TG 16:0_33:1

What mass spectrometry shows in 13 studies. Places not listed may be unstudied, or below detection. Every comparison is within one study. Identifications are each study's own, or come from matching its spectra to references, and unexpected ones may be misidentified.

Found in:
blood plasma (Homo sapiens) [4 studies]
blood serum (Bos taurus) [1 study]
melanoma xenograft tumor (Homo sapiens with Mus musculus) [1 study]
blood serum (Homo sapiens) [1 study]
umbilical cord blood plasma (Homo sapiens) [1 study]
MCF-7 cells (Homo sapiens) [1 study]
T-47D cells (Homo sapiens) [1 study]
feces (Homo sapiens) [1 study]
A549 cells (Homo sapiens) [1 study]
bone marrow-derived macrophages (Mus musculus) [1 study]
blood plasma (Mus musculus) [1 study]
liver (Mus musculus) [1 study]

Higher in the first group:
long-chain triglyceride ketogenic diet vs control diet [plasma of mice bearing A375 human melanoma xenografts]: 2.5× (n=11)
LCT-MCT ketogenic diet vs control diet [plasma of mice bearing A375 human melanoma xenografts]: 2.2× (n=10)
long-chain triglyceride ketogenic diet vs control diet [plasma of mice bearing WM3000 human melanoma xenografts]: 3.3× (n=12)
LCT-MCT ketogenic diet vs control diet [plasma of mice bearing WM3000 human melanoma xenografts]: 3.3× (n=12); this study has 2 more such comparisons
acetylated LDL preload vs untreated [bone marrow-derived macrophages from male C57BL/6J mice]: 11× (n=4)
TLR2 ligand (48 h) vs untreated [bone marrow-derived macrophages from male C57BL/6J mice]: 4.1× (n=4)
TLR3 ligand (48 h) vs untreated [bone marrow-derived macrophages from male C57BL/6J mice]: 24× (n=4)
TLR4 ligand (48 h) vs untreated [bone marrow-derived macrophages from male C57BL/6J mice]: 47× (n=4); this study has 6 more such comparisons
TLR2 ligand (24 h) vs untreated [bone marrow-derived macrophages differentiated in culture from C57BL/6J mice]: 1.8× (n=4)
TLR3 ligand (24 h) vs untreated [bone marrow-derived macrophages differentiated in culture from C57BL/6J mice]: 2× (n=4)
TLR4 ligand (24 h) vs untreated [bone marrow-derived macrophages differentiated in culture from C57BL/6J mice]: 1.9× (n=4)
TLR7 ligand (24 h) vs untreated [bone marrow-derived macrophages differentiated in culture from C57BL/6J mice]: 1.7× (n=4); this study has 6 more such comparisons
TLR2 ligand (48 h) vs untreated, wild type [bone marrow-derived macrophages from C57BL/6J mice]: 14× (n=4)
TLR3 ligand (48 h) vs untreated, wild type [bone marrow-derived macrophages from C57BL/6J mice]: 11× (n=3)
TLR4 ligand (48 h) vs untreated, wild type [bone marrow-derived macrophages from C57BL/6J mice]: 35× (n=4)
TLR2 ligand (48 h) vs untreated, TRIF knockout [bone marrow-derived macrophages from C57BL/6J mice]: 12× (n=4); this study has 2 more such comparisons
TLR2 ligand (48 h) vs untreated [bone marrow-derived macrophages from C57BL/6J mice]: 13× (n=4)
TLR3 ligand (48 h) vs untreated [bone marrow-derived macrophages from C57BL/6J mice]: 33× (n=4)
TLR4 ligand (48 h) vs untreated [bone marrow-derived macrophages from C57BL/6J mice]: 46× (n=4)
TLR7 ligand (48 h) vs untreated [bone marrow-derived macrophages from C57BL/6J mice]: 87× (n=4); this study has 2 more such comparisons
interferon-beta vs untreated [bone marrow-derived macrophages from C57BL/6J mice, wild-type]: 2.7× (n=4)
interferon-gamma vs untreated [bone marrow-derived macrophages from C57BL/6J mice, wild-type]: 4.6× (n=4)
TLR3 ligand vs untreated [bone marrow-derived macrophages from C57BL/6J mice, wild-type]: 10× (n=4)
TLR4 ligand vs untreated [bone marrow-derived macrophages from C57BL/6J mice, wild-type]: 29× (n=4); this study has 4 more such comparisons
giredestrant (7 days) vs DMSO [human MCF-7 breast cancer cells]: 1.5× (n=4)
giredestrant (1 nM, 7 days) vs DMSO [human MCF-7 breast cancer cells]: 2.2× (n=4)
palbociclib (200 nM, 7 days) vs DMSO [human MCF-7 breast cancer cells]: 1.7× (n=4)
giredestrant plus palbociclib (7 days) vs DMSO [human MCF-7 breast cancer cells]: 3.4× (n=4)

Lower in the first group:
doxycycline vs no doxycycline, luciferase construct [human A549 lung cancer cells with doxycycline-inducible NRF2 shRNA and rescue construct]: 1.6× (n=4)
giredestrant plus palbociclib (7 days) vs DMSO [human T-47D breast cancer cells]: 1.7× (n=4)